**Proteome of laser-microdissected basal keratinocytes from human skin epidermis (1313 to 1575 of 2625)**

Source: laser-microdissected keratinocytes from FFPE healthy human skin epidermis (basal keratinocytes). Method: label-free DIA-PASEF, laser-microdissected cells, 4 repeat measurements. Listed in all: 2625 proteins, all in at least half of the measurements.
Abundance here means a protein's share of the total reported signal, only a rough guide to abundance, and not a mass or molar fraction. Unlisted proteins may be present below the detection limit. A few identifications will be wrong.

ABCF1 (ATP-binding cassette sub-family F member 1): 72 ppm; PICALM (Phosphatidylinositol-binding clathrin assembly protein): 72 ppm; OPTN (Optineurin): 72 ppm; ARPC1B (Actin-related protein 2/3 complex subunit 1B): 72 ppm; NHSL3 (NHS-like protein 3): 72 ppm; DDI2 (Protein DDI1 homolog 2): 72 ppm; ELOB (Elongin-B): 72 ppm; UBXN6 (UBX domain-containing protein 6): 72 ppm; PDXK (Pyridoxal kinase): 72 ppm; RMDN3 (Regulator of microtubule dynamics protein 3): 72 ppm; PAXX (Protein PAXX): 72 ppm; YES1 (Tyrosine-protein kinase Yes): 72 ppm; SCFD1 (Sec1 family domain-containing protein 1): 72 ppm; LUC7L3 (Luc7-like protein 3): 71 ppm.
ROCK2 (Rho-associated protein kinase 2): 71 ppm; EIF5 (Eukaryotic translation initiation factor 5): 71 ppm; CALML5 (Calmodulin-like protein 5): 71 ppm; LYPLAL1 (Lysophospholipase-like protein 1): 71 ppm; EXOC4 (Exocyst complex component 4): 71 ppm; SNX2 (Sorting nexin-2): 71 ppm; TYMP (Thymidine phosphorylase): 71 ppm; DCTN1 (Dynactin subunit 1): 71 ppm; SETMAR (Histone-lysine N-methyltransferase SETMAR): 71 ppm; PSMC6 (26S proteasome regulatory subunit 10B): 71 ppm; HDHD5 (Haloacid dehalogenase-like hydrolase domain-containing 5): 71 ppm; PEPD (Xaa-Pro dipeptidase): 71 ppm; WARS1 (Tryptophan--tRNA ligase, cytoplasmic): 70 ppm; DRG1 (Developmentally-regulated GTP-binding protein 1): 70 ppm.
SELENOH (Selenoprotein H): 70 ppm; TAP2 (Antigen peptide transporter 2): 70 ppm; LRRC59 (Leucine-rich repeat-containing protein 59): 70 ppm; BZW1 (eIF5-mimic protein 2): 70 ppm; FKBP2 (Peptidyl-prolyl cis-trans isomerase FKBP2): 70 ppm; FEN1 (Flap endonuclease 1): 70 ppm; COX7A2 (Cytochrome c oxidase subunit 7A2, mitochondrial): 70 ppm; RPA3 (Replication protein A 14 kDa subunit): 70 ppm; KRAS (GTPase KRas): 70 ppm; NDUFA9 (NADH dehydrogenase [ubiquinone] 1 alpha subcomplex subunit 9, mitochondrial): 70 ppm; FERMT1 (Fermitin family homolog 1): 69 ppm; TCOF1 (Treacle protein): 69 ppm; ACAD9 (Complex I assembly factor ACAD9, mitochondrial): 69 ppm; UQCRC2 (Cytochrome b-c1 complex subunit 2, mitochondrial): 69 ppm.
NUP98 (Nuclear pore complex protein Nup98-Nup96): 69 ppm; ARFIP1 (Arfaptin-1): 69 ppm; FBXL8 (F-box/LRR-repeat protein 8): 69 ppm; HIBCH (3-hydroxyisobutyryl-CoA hydrolase, mitochondrial): 69 ppm; TRAPPC4 (Trafficking protein particle complex subunit 4): 69 ppm; OGA (Protein O-GlcNAcase): 69 ppm; ADPRS (ADP-ribosylhydrolase ARH3): 69 ppm; AGO1 (Protein argonaute-1): 69 ppm; ARL3 (ADP-ribosylation factor-like protein 3): 69 ppm; CHMP1B (Charged multivesicular body protein 1b): 69 ppm; LAMB2 (Laminin subunit beta-2): 69 ppm; CAV1 (Caveolin-1): 68 ppm; RAB21 (Ras-related protein Rab-21): 68 ppm; PACSIN3 (Protein kinase C and casein kinase substrate in neurons protein 3): 68 ppm.
MEMO1 (Protein MEMO1): 68 ppm; RBBP9 (Serine hydrolase RBBP9): 68 ppm; PLAA (Phospholipase A-2-activating protein): 68 ppm; NOP2 (28S rRNA (cytosine(4447)-C(5))-methyltransferase): 68 ppm; XRN2 (5'-3' exoribonuclease 2): 68 ppm; ERH (Enhancer of rudimentary homolog): 68 ppm; GNA13 (Guanine nucleotide-binding protein subunit alpha-13): 68 ppm; LAMA5 (Laminin subunit alpha-5): 68 ppm; DGLUCY (D-glutamate cyclase, mitochondrial): 68 ppm; SERPINB1 (Leukocyte elastase inhibitor): 68 ppm; NSF (Vesicle-fusing ATPase): 68 ppm; FHL1 (Four and a half LIM domains protein 1): 68 ppm; NANS (N-acetylneuraminate-9-phosphate synthase): 68 ppm; CYB5A (Cytochrome b5): 68 ppm.
UMPS (Uridine 5'-monophosphate synthase): 68 ppm; COL21A1 (Collagen alpha-1(XXI) chain): 68 ppm; EPB41L3 (Band 4.1-like protein 3): 68 ppm; HACD3 (Very-long-chain (3R)-3-hydroxyacyl-CoA dehydratase 3): 67 ppm; GNL1 (Guanine nucleotide-binding protein-like 1): 67 ppm; SPCS3 (Signal peptidase complex subunit 3): 67 ppm; CSMD1 (CUB and sushi domain-containing protein 1): 67 ppm, detected in 3 of 4; EXOSC4 (Exosome complex component RRP41): 67 ppm; SSH3 (Protein phosphatase Slingshot homolog 3): 67 ppm; LMAN1 (Protein ERGIC-53): 67 ppm; CRKL (Crk-like protein): 67 ppm; SON (Protein SON): 67 ppm; PLXNB2 (Plexin-B2): 67 ppm; MSH6 (DNA mismatch repair protein Msh6): 67 ppm.
CA9 (Carbonic anhydrase 9): 67 ppm; SLC25A13 (Electrogenic aspartate/glutamate antiporter SLC25A13, mitochondrial): 67 ppm; ENO2 (Gamma-enolase): 67 ppm; ESYT2 (Extended synaptotagmin-2): 67 ppm; PIP4K2C (Phosphatidylinositol 5-phosphate 4-kinase type-2 gamma): 66 ppm; NIT1 (Deaminated glutathione amidase): 66 ppm; IGSF3 (Immunoglobulin superfamily member 3): 66 ppm; TRIP6 (Thyroid receptor-interacting protein 6): 66 ppm; HEXB (Beta-hexosaminidase subunit beta): 66 ppm; GSDMC (Gasdermin-C): 66 ppm; GFM1 (Elongation factor G, mitochondrial): 66 ppm; PTGR1 (Prostaglandin reductase 1): 66 ppm; SSR4 (Translocon-associated protein subunit delta): 66 ppm; RP2 (Protein XRP2): 66 ppm.
TXNRD1 (Thioredoxin reductase 1, cytoplasmic): 66 ppm; TBL3 (Transducin beta-like protein 3): 66 ppm; EIF4G2 (Eukaryotic translation initiation factor 4 gamma 2): 66 ppm; SURF6 (Surfeit locus protein 6): 65 ppm; IGBP1 (Immunoglobulin-binding protein 1): 65 ppm; NAE1 (NEDD8-activating enzyme E1 regulatory subunit): 65 ppm; MCCC1 (Methylcrotonoyl-CoA carboxylase subunit alpha, mitochondrial): 65 ppm; CNP (2',3'-cyclic-nucleotide 3'-phosphodiesterase): 65 ppm; RAVER1 (Ribonucleoprotein PTB-binding 1): 65 ppm; DPP3 (Dipeptidyl peptidase 3): 65 ppm; GIT1 (ARF GTPase-activating protein GIT1): 65 ppm; S100A8 (Protein S100-A8): 65 ppm; LHPP (Phospholysine phosphohistidine inorganic pyrophosphate phosphatase): 65 ppm; ALDH16A1 (Aldehyde dehydrogenase family 16 member A1): 65 ppm.
DNAJC7 (DnaJ homolog subfamily C member 7): 65 ppm; EIF1B/EIF1 (Eukaryotic translation initiation factor 1b): 64 ppm; RER1 (Protein RER1): 64 ppm; MTPN (Myotrophin): 64 ppm; PDHB (Pyruvate dehydrogenase E1 component subunit beta, mitochondrial): 64 ppm; GSTM2 (Glutathione S-transferase Mu 2): 64 ppm; SF3A2 (Splicing factor 3A subunit 2): 64 ppm; PES1 (Pescadillo homolog): 64 ppm; CDK6 (Cyclin-dependent kinase 6): 64 ppm; MACF1 (Microtubule-actin cross-linking factor 1, isoforms 1/2/3/4/5): 64 ppm; TMOD3 (Tropomodulin-3): 64 ppm; PDS5B (Sister chromatid cohesion protein PDS5 homolog B): 64 ppm; SYTL1 (Synaptotagmin-like protein 1): 64 ppm; LNPK (Endoplasmic reticulum junction formation protein lunapark): 64 ppm.
PPP3R1 (Calcineurin subunit B type 1): 64 ppm; PREP (Prolyl endopeptidase): 63 ppm; EXOC7 (Exocyst complex component 7): 63 ppm; PRPF3 (U4/U6 small nuclear ribonucleoprotein Prp3): 63 ppm; ATXN2L (Ataxin-2-like protein): 63 ppm; RELA (Transcription factor p65): 63 ppm; FOXK1 (Forkhead box protein K1): 63 ppm; THYN1 (Thymocyte nuclear protein 1): 63 ppm; FTSJ3 (pre-rRNA 2'-O-ribose RNA methyltransferase FTSJ3): 63 ppm; TMBIM1 (Protein lifeguard 3): 63 ppm; ASAH1 (Acid ceramidase): 63 ppm; RPL36A (Large ribosomal subunit protein eL42): 63 ppm, detected in 3 of 4; CHMP1A (Charged multivesicular body protein 1a): 62 ppm; ARHGEF7 (Rho guanine nucleotide exchange factor 7): 62 ppm.
EXOC2 (Exocyst complex component 2): 62 ppm; EXOSC6 (Exosome complex component MTR3): 62 ppm; HSPH1 (Heat shock protein 105 kDa): 62 ppm; FKBP4 (Peptidyl-prolyl cis-trans isomerase FKBP4): 62 ppm; EHD4 (EH domain-containing protein 4): 62 ppm; ATP6V1H (V-type proton ATPase subunit H): 62 ppm; NDUFS2 (NADH dehydrogenase [ubiquinone] iron-sulfur protein 2, mitochondrial): 62 ppm; MAPRE3 (Microtubule-associated protein RP/EB family member 3): 62 ppm; USP15 (Ubiquitin carboxyl-terminal hydrolase 15): 62 ppm; UBLCP1 (Ubiquitin-like domain-containing CTD phosphatase 1): 62 ppm; IST1 (IST1 homolog): 62 ppm; TOMM70 (Mitochondrial import receptor subunit TOM70): 62 ppm; EIF2B3 (Translation initiation factor eIF2B subunit gamma): 62 ppm; WNK1 (Serine/threonine-protein kinase WNK1): 62 ppm.
AGL (Glycogen debranching enzyme): 61 ppm; RCN1 (Reticulocalbin-1): 61 ppm; TSG101 (Tumor susceptibility gene 101 protein): 61 ppm; SNRPB2 (U2 small nuclear ribonucleoprotein B''): 61 ppm; HNRNPLL (Heterogeneous nuclear ribonucleoprotein L-like): 61 ppm; NDRG2 (Protein NDRG2): 61 ppm; NDUFS7 (NADH dehydrogenase [ubiquinone] iron-sulfur protein 7, mitochondrial): 61 ppm; EFHD2 (EF-hand domain-containing protein D2): 61 ppm; MLEC (Malectin): 61 ppm; RANBP3 (Ran-binding protein 3): 61 ppm; BBOX1 (Gamma-butyrobetaine dioxygenase): 61 ppm; PTPN23 (Tyrosine-protein phosphatase non-receptor type 23): 60 ppm; PPP1R12A (Protein phosphatase 1 regulatory subunit 12A): 60 ppm; PSMA2 (Proteasome subunit alpha type-2): 60 ppm.
COPB1 (Coatomer subunit beta): 60 ppm; MRPS28 (Small ribosomal subunit protein bS1m): 60 ppm; NHP2 (H/ACA ribonucleoprotein complex subunit 2): 60 ppm; RNF20 (E3 ubiquitin-protein ligase BRE1A): 60 ppm; AP1B1 (AP-1 complex subunit beta-1): 60 ppm; TMEM33 (Transmembrane protein 33): 60 ppm; EXOSC9 (Exosome complex component RRP45): 60 ppm; RPS24 (Small ribosomal subunit protein eS24): 60 ppm; EXOSC5 (Exosome complex component RRP46): 60 ppm; BTF3 (Transcription factor BTF3): 60 ppm; SCCPDH (Saccharopine dehydrogenase-like oxidoreductase): 60 ppm; DRG2 (Developmentally-regulated GTP-binding protein 2): 60 ppm; ERP29 (Endoplasmic reticulum resident protein 29): 60 ppm; KIAA1217 (Sickle tail protein homolog): 60 ppm.
DBR1 (Lariat debranching enzyme): 60 ppm; MECP2 (Methyl-CpG-binding protein 2): 60 ppm; PFDN6 (Prefoldin subunit 6): 60 ppm; NAA50 (N-alpha-acetyltransferase 50): 60 ppm; ECHDC3 (Enoyl-CoA hydratase domain-containing protein 3, mitochondrial): 60 ppm; FAT2 (Protocadherin Fat 2): 60 ppm; NCSTN (Nicastrin): 60 ppm; PBDC1 (Protein PBDC1): 60 ppm; SRP68 (Signal recognition particle subunit SRP68): 60 ppm; AP2B1 (AP-2 complex subunit beta): 60 ppm; PSMB3 (Proteasome subunit beta type-3): 59 ppm; EIF2A (Eukaryotic translation initiation factor 2A): 59 ppm; PDCD11 (Protein RRP5 homolog): 59 ppm; ATP2B1 (Plasma membrane calcium-transporting ATPase 1): 59 ppm.
MOB2 (MOB kinase activator 2): 59 ppm; SRP72 (Signal recognition particle subunit SRP72): 59 ppm; RRP9 (U3 small nucleolar RNA-interacting protein 2): 59 ppm; PNN (Pinin): 59 ppm; ECI1 (Enoyl-CoA delta isomerase 1, mitochondrial): 59 ppm; TFG (Protein TFG): 59 ppm; CCS (Copper chaperone for superoxide dismutase): 59 ppm; AHSA1 (Activator of 90 kDa heat shock protein ATPase homolog 1): 59 ppm; EPB41L2 (Band 4.1-like protein 2): 59 ppm; CHMP4B (Charged multivesicular body protein 4b): 59 ppm; COMMD2 (COMM domain-containing protein 2): 59 ppm; TBL1XR1 (F-box-like/WD repeat-containing protein TBL1XR1): 59 ppm; GLYR1 (Cytokine-like nuclear factor N-PAC): 59 ppm; PPP2R2A (Serine/threonine-protein phosphatase 2A 55 kDa regulatory subunit B alpha isoform): 59 ppm.
HEBP2 (Heme-binding protein 2): 59 ppm; HTATSF1 (17S U2 SnRNP complex component HTATSF1): 58 ppm; DCN (Decorin): 58 ppm; AASDHPPT (L-aminoadipate-semialdehyde dehydrogenase-phosphopantetheinyl transferase): 58 ppm; PMM2 (Phosphomannomutase 2): 58 ppm; ATAD3A (ATPase family AAA domain-containing protein 3A): 58 ppm; SLC3A2 (Amino acid transporter heavy chain SLC3A2): 58 ppm; CUL4A (Cullin-4A): 58 ppm; RDX (Radixin): 58 ppm; HSPBP1 (Hsp70-binding protein 1): 58 ppm; COMMD4 (COMM domain-containing protein 4): 58 ppm; PUM3 (Pumilio homolog 3): 58 ppm; CALU (Calumenin): 58 ppm; STRAP (Serine-threonine kinase receptor-associated protein): 57 ppm.
STAT3 (Signal transducer and activator of transcription 3): 57 ppm; IDE (Insulin-degrading enzyme): 57 ppm; ORM2 (Alpha-1-acid glycoprotein 2): 57 ppm; CASP7 (Caspase-7): 57 ppm; HEXA (Beta-hexosaminidase subunit alpha): 57 ppm; KPNA3 (Importin subunit alpha-4): 57 ppm; USO1 (General vesicular transport factor p115): 57 ppm; WDR18 (WD repeat-containing protein 18): 57 ppm; ACYP1 (Acylphosphatase-1): 57 ppm; PSIP1 (PC4 and SFRS1-interacting protein): 57 ppm; TTR (Transthyretin): 57 ppm; CREB1 (Cyclic AMP-responsive element-binding protein 1): 57 ppm; PSMD4 (26S proteasome non-ATPase regulatory subunit 4): 57 ppm; SAP18 (Histone deacetylase complex subunit SAP18): 57 ppm.
YLPM1 (YLP motif-containing protein 1): 57 ppm; ABI1 (Abl interactor 1): 57 ppm; NCOR1 (Nuclear receptor corepressor 1): 57 ppm; NAXD (ATP-dependent (S)-NAD(P)H-hydrate dehydratase): 57 ppm; CDK11B (Cyclin-dependent kinase 11B): 57 ppm; ENY2 (Transcription and mRNA export factor ENY2): 57 ppm; ERLIN1 (Erlin-1): 56 ppm; DIABLO (Diablo IAP-binding mitochondrial protein): 56 ppm; AMPD3 (AMP deaminase 3): 56 ppm; RBM12 (RNA-binding protein 12): 56 ppm; TUBG1 (Tubulin gamma-1 chain): 56 ppm; APLF (Aprataxin and PNK-like factor): 56 ppm; DNAJC9 (DnaJ homolog subfamily C member 9): 56 ppm; VAPB (Vesicle-associated membrane protein-associated protein B/C): 56 ppm.
GBP1 (Guanylate-binding protein 1): 56 ppm; RABL6 (Rab-like protein 6): 56 ppm; RRAGB (Ras-related GTP-binding protein B): 56 ppm; KPNA4 (Importin subunit alpha-3): 56 ppm; CTNNBL1 (Beta-catenin-like protein 1): 56 ppm; DIS3 (Exosome complex exonuclease RRP44): 56 ppm; ARGLU1 (Arginine and glutamate-rich protein 1): 56 ppm; ABLIM1 (Actin-binding LIM protein 1): 56 ppm; WDR43 (WD repeat-containing protein 43): 56 ppm; GCA (Grancalcin): 56 ppm; PAPLN (Papilin): 56 ppm.